## M0Y3W8 Peroxidase in Hordeum vulgare

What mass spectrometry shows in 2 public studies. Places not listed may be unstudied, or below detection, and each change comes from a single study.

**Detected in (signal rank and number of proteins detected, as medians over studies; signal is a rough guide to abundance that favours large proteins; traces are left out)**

- root tip	rank 440 of 3900 (1 study)
- root	rank 530 of 1900 (1 study)
- shoot	rank 550 of 1800 (1 study)

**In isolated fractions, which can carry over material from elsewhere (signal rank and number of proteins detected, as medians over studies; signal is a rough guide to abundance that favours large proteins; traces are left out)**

- root tip, chromosomes	rank 580 of 3400 (1 study)
- root tip, chromosome-depleted fraction	rank 680 of 4200 (1 study)